# SUFU (Suppressor of fused homolog) in Homo sapiens

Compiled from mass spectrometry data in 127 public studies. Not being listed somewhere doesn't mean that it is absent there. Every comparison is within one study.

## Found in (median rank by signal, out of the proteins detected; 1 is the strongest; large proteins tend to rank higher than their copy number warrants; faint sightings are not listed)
* iPSC-derived midbrain progenitor cells	no. 440 of 6700 (1 study)
* coronary artery smooth muscle cells	no. 1800 of 3800 (1 study)
* U2OS cells	no. 3000 of 7400 (7 studies, 1900 to 5200)
* ERα-CALUX cells	no. 2500 of 4700 (1 study)
* mammary xenograft tumor (Homo sapiens with Mus musculus)	no. 3300 of 8100 (1 study)
* QBI-293 cells	no. 3100 of 7000 (1 study)
* Flp-In 293 cells	no. 3300 of 7700 (1 study)
* iPSC-derived endothelial cells	no. 3100 of 6700 (1 study)
* neural stem cells	no. 3600 of 8400 (2 studies, 2700 to 4600)
* iPSC-derived macrophages	no. 3800 of 9100 (1 study)
* HAP1 cells	no. 3400 of 7100 (9 studies, middle half 3300 to 4000)
* cholangiocytes	no. 3500 of 7500 (1 study)
* HMC3 cells	no. 3700 of 8100 (2 studies, 3100 to 4300)
* A375 cells	no. 3600 of 7100 (2 studies, 1800 to 5300)
* HEK293 Flp-In cells	no. 3900 of 8400 (1 study)
* germinal vesicle oocytes	no. 3300 of 6000 (1 study)
* cardiac organoids	no. 3500 of 6600 (1 study)
* neural progenitor cells	no. 3700 of 7500 (2 studies, 2900 to 4600)
* renal proximal tubular epithelial cells	no. 3800 of 7500 (1 study)
* LNCaP cells	no. 4100 of 8800 (1 study)
* HPAC cells	no. 3500 of 6100 (1 study)
* HEK293T cells	no. 4000 of 8100 (9 studies, middle half 3500 to 4700)
* renal proximal tubular epithelial cells (Homo sapiens with BK polyomavirus)	no. 3800 of 7500 (1 study)
* SK-N-BE(2) cells	no. 3900 of 7600 (1 study)
* PC-3 cells	no. 4000 of 7700 (2 studies, 3600 to 4400)
* RKO cells	no. 3500 of 5900 (1 study)
* cancer cell lines	no. 4000 of 7300 (1 study)
* HT-29 cells	no. 4200 of 7500 (1 study)
* embryonic stem cells	no. 4600 of 9000 (3 studies, 4400 to 5200)
* A2780 cells	no. 4300 of 7600 (2 studies, 4200 to 4400)
* iPSC-derived neuronal cells	no. 4500 of 7600 (1 study)
* lentoid bodies	no. 4900 of 8700 (1 study)
* 2-cell embryo	no. 4100 of 6100 (1 study)
* MIA PaCa-2 cells	no. 4100 of 6100 (1 study)
* iPSC-derived astrocytes (Homo sapiens with JC polyomavirus)	no. 4600 of 7600 (1 study)
* Huh7 cells	no. 4500 of 7200 (1 study)
* TIG-3 cells	no. 4300 of 6700 (1 study)
* BJ-5ta cells	no. 4300 of 6400 (1 study)
* foreskin fibroblasts	no. 5000 of 9000 (1 study)
* urothelial cells	no. 4600 of 7500 (1 study)
* KG-1a cells	no. 4200 of 6000 (1 study)
* HEK293 cells	no. 5000 of 8700 (9 studies, middle half 3900 to 5600)
* iPSC-derived cardiomyocytes	no. 4400 of 6500 (1 study)
* HUVEC	no. 4600 of 7300 (2 studies, 3800 to 5400)
* SW480 cells	no. 4500 of 6800 (2 studies, 3600 to 5400)
* A549 cells	no. 4900 of 8000 (5 studies, 3700 to 6300)
* urothelial cells (Homo sapiens with BK polyomavirus)	no. 4800 of 7500 (1 study)
* HCT116 cells	no. 5400 of 9600 (2 studies, 5000 to 5900)
* lung endothelial cells	no. 5200 of 8500 (1 study)
* induced pluripotent stem cells	no. 5000 of 8000 (7 studies, 3300 to 6000)
* aortic endothelial cells	no. 5300 of 8600 (1 study)
* D283 Med cells	no. 5600 of 9600 (1 study)
* medulloblastoma	no. 4900 of 7200 (1 study)
* T-REx-293 cells	no. 5500 of 8900 (1 study)
* HT-1080 cells	no. 5300 of 8200 (1 study)
* Flp-In T-REx 293 cells	no. 5300 of 8300 (1 study)
* brain endothelial cells	no. 5400 of 8500 (1 study)
* 1321N1 cells	no. 6200 of 11000 (1 study)
* endothelial colony forming cells	no. 5500 of 8300 (1 study)
* kidney endothelial cells	no. 5500 of 8500 (1 study)
* liver endothelial cells	no. 5600 of 8400 (1 study)
* cardiac endothelial cells	no. 5600 of 8400 (1 study)
* LPS141 cells	no. 5600 of 8200 (1 study)
* LS180 cells	no. 6600 of 11000 (1 study)
* embryoid bodies	no. 6300 of 9500 (1 study)
* iPSC-derived dopaminergic neurons	no. 6100 of 8800 (1 study)
* prostate cancer cells	no. 6600 of 9600 (1 study)

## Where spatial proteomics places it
* nucleus	U2OS cells, NCI-H727 cells

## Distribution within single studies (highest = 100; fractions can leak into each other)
* bone cancer cell lines 100, soft tissue cancer cell lines 84, autonomic ganglia cancer cell lines 71, kidney cancer cell lines 64, down to large intestine cancer cell lines 33
* HCC1187 cells 100, HCC1569 cells 75, BT-549 cells 74, HCC70 cells 62, down to HCC1937 cells 49
* MDA-MB-157 cells 100, CAL-51 cells 81, T47D cells 69, HCC1143 cells 52, down to BT-20 cells 36
* MDA-MB-453 cells 100, BT-549 cells 84, SUM185PE cells 83, MDA-MB-231 cells 61, down to HCC2157 cells 42
* fractions of neural stem cells: nucleus 100, whole 33, cytosol 25

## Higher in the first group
* human acute myeloid leukaemia cells; TGS1 knockdown vs control shRNA: quantified only in TGS1 knockdown (n=3)
* embryoid bodies differentiated from human hi12 iPSCs vs human hi12 induced pluripotent stem cells; embryoid bodies vs iPSCs: 2.4× (n=3)
* human HCCLM3 hepatocellular carcinoma cells; TGFB1 (10 ng/mL, 48 h) vs untreated: quantified only in TGFB1 (n=3)
* human HEK293T cells; MLN4924 (2 µM, 24 h) vs DMSO: 2.6× (n=3)
* human HEK293T cells; chronic heat stress 39 °C for 1 day vs 37 °C, wild type: 1.7× (n=3)
* human HEK293T cells; chronic heat stress 39 °C for 4 days vs 37 °C, wild type: 1.8× (n=3)
* human HEK293T cells; chronic heat stress 39 °C for 4 days vs 37 °C, Hsp90α knockout: 1.6× (n=3)
* human HEK293T cells; chronic heat stress 39 °C for 4 days vs 37 °C, Hsp90β knockout: 2× (n=3)
* H9 human embryonic stem cells differentiating into induced neurons by NGN2 induction; day 2 vs day 0 of neuronal differentiation: 1.6× (n=2)
* human ReNcell neural stem cells differentiated into neurons; day 3 vs day 0 of neuronal induction, 3D culture: 1.5× (n=2)
* human ReNcell neural stem cells differentiated into neurons; day 8 vs day 0 of neuronal induction, 3D culture: 1.8× (n=2)
* human ReNcell neural stem cells differentiated into neurons; day 18 vs day 0 of neuronal induction, 3D culture: 1.8× (n=2)

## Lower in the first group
* human 22Rv1 prostate cancer cells vs human RWPE-1 benign prostate epithelial cells; 22Rv1 prostate cancer cells vs benign RWPE-1 cells, both in MEM: quantified only in RWPE-1 MEM (n=3)
* adrenal gland tissue from children; adrenocortical tumour vs normal adrenal tissue: 1.5× (n=32)
* brain organoids derived from human induced pluripotent stem cells; prototypic OROV BeAn infection vs mock: 1.6× (n=3)
* cultured human cells (FamC set); Torin plus ATR inhibitor vs Torin alone: 1.5× (n=4)
* cultured human cells (FamB set); Torin plus ATR inhibitor vs Torin alone: 1.4× (n=4)
* human H9 embryonic stem cells grown on Matrigel after passage on mouse feeder fibroblasts; DAP5 shRNA knockdown vs non-targeting shRNA: 1.9× (n=4)
* human HCT116 colorectal cancer cells; BRG1 knockout after 8 months vs early time point: 1.4× (n=2)
* human HCT116 cells with auxin-inducible degron-tagged UPF1; auxin-induced UPF1 depletion (18 h) vs DMSO: 1.5× (n=5)
* human HCT116 cells with auxin-inducible degron-tagged UPF1; auxin-induced UPF1 depletion (24 h) vs DMSO: 2× (n=4)
* human HEK293 wild-type cells; hypoxia (1% O2, 1 week) vs normoxia (21% O2): 1.9× (n=3)
* human HFFF-TERT telomerase-immortalised foreskin fibroblasts; MVA infection with cytosine arabinoside (18 h) vs mock-infected: 1.5× (n=2)
* human HT29 colorectal cancer cells; PHD2 and GSTP1 double knockout vs control: 1.7× (n=3)
* human iPSC-derived cells carrying doxycycline-inducible NGN2, cultured feeder-free; day 7 of neuronal induction vs undifferentiated iPSCs: 2.4× (n=3)
* human iPSC-derived cells carrying doxycycline-inducible NGN2, cultured feeder-free; day 14 of neuronal induction vs undifferentiated iPSCs: 1.6× (n=3)
* human KOLF2.1J iPSCs differentiated into neurons in culture; day 7 of neuronal differentiation vs undifferentiated iPSCs: 5.5× (n=5)
* human KOLF2.1J iPSCs differentiated into neurons in culture; day 10 of neuronal differentiation vs undifferentiated iPSCs: 4.4× (n=5)
* human KOLF2.1J iPSCs differentiated into neurons in culture; day 14 of neuronal differentiation vs undifferentiated iPSCs: 5.3× (n=5)
* human KOLF2.1J iPSCs differentiated into neurons in culture; day 21 of neuronal differentiation vs undifferentiated iPSCs: 6× (n=5)
* human KOLF2.1J iPSCs differentiated into neurons in culture; day 28 of neuronal differentiation vs undifferentiated iPSCs: 10× (n=5)
* human Ff-I01 iPSCs differentiated into hepatocyte-like cells in 2D culture; day 17 of differentiation vs day 0 iPSCs: 4.1× (n=2)
* human LNCaP prostate cancer cells vs human RWPE-1 benign prostate epithelial cells; LNCaP prostate cancer cells vs benign RWPE-1 cells, both in MEM: quantified only in RWPE-1 MEM (n=3)
* human LNCaP cells; compound T (48 h) vs DMSO: 4.5× (n=3)
* human MCF7 breast cancer cells; long-term estrogen-deprived (LTED) vs parental, both serum-starved and unstimulated: 2.1× (n=3)
* human MCF7 breast cancer cells; tamoxifen-resistant (TAMR) cells with 4-hydroxytamoxifen vs parental cells in normal medium: 1.6× (n=3)
* human MDA-MB-231 breast cancer cells; WEHI-092 (10 µM, 24 h) vs DMSO: 1.6× (n=4)
* human MDA-MB-231 breast cancer cells; WEHI-092 (6 h) vs DMSO: 1.7× (n=5)
* human NCI-H1944 lung adenocarcinoma cells; IFN-γ (48 h) vs no IFN-γ, both with PTP4A1 siRNA: 1.4× (n=3)
* human OE33 oesophageal adenocarcinoma cells; radioresistant OE33R vs parental radiosensitive OE33P: 2.1× (n=4)
* human PC3 cells; compound T (48 h) vs DMSO: 2.1× (n=3)
* human PC-3 prostate cancer cells; β-boswellic acid (50 µM, 48 h) vs untreated: 1.8× (n=3)
* human SH-SY5Y neuroblastoma cells; differentiated vs undifferentiated, wild type: 2.8× (n=3)
* human SKOV3-IP1 ovarian cancer cells; 500 nM decitabine vs untreated: 4.6× (n=3)
* PMA-differentiated human THP-1 macrophages; MVA infection (12 h) vs mock-infected (12 h): 1.6× (n=2)
* PMA-differentiated human THP-1 macrophages; MVA infection with cytosine arabinoside (12 h) vs mock-infected (12 h): 1.8× (n=2)

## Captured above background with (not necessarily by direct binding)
* streptavidin pull-downs of biotinylated proteins from human HEK293 (Flp-In T-REx) cells expressing PSMA4-miniTurbo vs streptavidin pull-downs of biotinylated proteins from human HEK293 (Flp-In T-REx) cells expressing miniTurbo alone; PSMA4-miniTurbo pull-down vs miniTurbo-only control pull-down, both untreated: 2.6× (n=4)

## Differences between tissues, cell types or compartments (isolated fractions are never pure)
* Homo sapiens CD4+ T cells; membrane/organelle fraction vs cytosol, resting cells: 3.3× lower (n=3)
* human neural stem cells; nucleus vs whole cell input: 2.7× higher (n=4)
* human neural stem cells; nucleus vs cytosol: 3.4× higher (n=4)

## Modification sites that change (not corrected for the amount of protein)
* S301 phosphorylation (Q9UMX1): human RC-K8 lymphoma cell clones; ZNF217 knockout vs wild type: 1.8× lower (n=4)
* S301 phosphorylation (Q9UMX1): differentiated human SGBS adipocytes at day 12 vs human SGBS preadipocytes; differentiated adipocytes (solvent) vs preadipocytes: quantified only in preadipocytes (n=4)
* S342 phosphorylation (Q9UMX1): human cardiac myocytes (HCM) in culture; 10% serum (10 min) vs untreated: 1.6× higher (n=4)
* S342 phosphorylation (Q9UMX1): human HaCaT cells; 10% serum (10 min) vs untreated: 2.2× higher (n=4)
* S342 phosphorylation (Q9UMX1): human foreskin fibroblast HFF-1 cells; monkeypox virus infection (12 h) vs mock: 1.7× higher (n=5)
* S342 phosphorylation (Q9UMX1): differentiated human SGBS adipocytes at day 12; 2 µM rosiglitazone vs solvent control: 2.9× lower (n=4)
* S346 phosphorylation (Q9UMX1): human DLD-1 cells; 10% serum (10 min) vs untreated: 3.3× higher (n=4)
* S346 phosphorylation (Q9UMX1): human HaCaT cells; 10% serum (10 min) vs untreated: 2.2× higher (n=4)
* S346 phosphorylation (Q9UMX1): human foreskin fibroblast HFF-1 cells; monkeypox virus infection (12 h) vs mock: 1.9× higher (n=5)
* S346 phosphorylation (Q9UMX1): human MIA PaCa-2 cells; 10% serum (10 min) vs untreated: 1.7× higher (n=4)
* S346 phosphorylation (Q9UMX1): human retinal pigment epithelial cells; USP7 inhibitor (4 h) vs untreated: 1.5× lower (n=2)
* S346 phosphorylation (Q9UMX1): human retinal pigment epithelial cells; okadaic acid vs untreated: 1.8× lower (n=3)
* S346 phosphorylation (Q9UMX1): differentiated human SGBS adipocytes at day 12; 2 µM rosiglitazone vs solvent control: 1.8× lower (n=4)
* S346 phosphorylation (Q9UMX1): human pluripotent stem cells differentiating into cerebral organoids; 1 day vs 0 min of differentiation: 1.4× higher (n=4)
* S346 phosphorylation (Q9UMX1): human pluripotent stem cells differentiating into cerebral organoids; 4 days vs 0 min of differentiation: 2.4× higher (n=4)
* S346 phosphorylation (Q9UMX1): human pluripotent stem cells differentiating into cerebral organoids; 8 days vs 0 min of differentiation: 2× higher (n=4)
* S346 phosphorylation (Q9UMX1): human SW-480 colorectal adenocarcinoma cells; LB-100 (4 µM, 12 h) vs untreated: 1.6× higher (n=4)
* S349 phosphorylation (Q9UMX1): human pluripotent stem cells differentiating into cerebral organoids; 4 days vs 0 min of differentiation: 3× higher (n=4)
* S349 phosphorylation (Q9UMX1): human pluripotent stem cells differentiating into cerebral organoids; 8 days vs 0 min of differentiation: 2× higher (n=4)
* S481 phosphorylation (Q9UMX1): human PANC-1 pancreatic carcinoma cells; vvDD-IL2 vaccinia virus infection vs mock: 1.5× lower (n=4)
* S481 phosphorylation (Q9UMX1): human RPE-1 retinal pigment epithelial cells; kinase-dead DYRK1A(K188R)-SFB vs wild-type DYRK1A-SFB overexpression: 1.5× higher (n=4)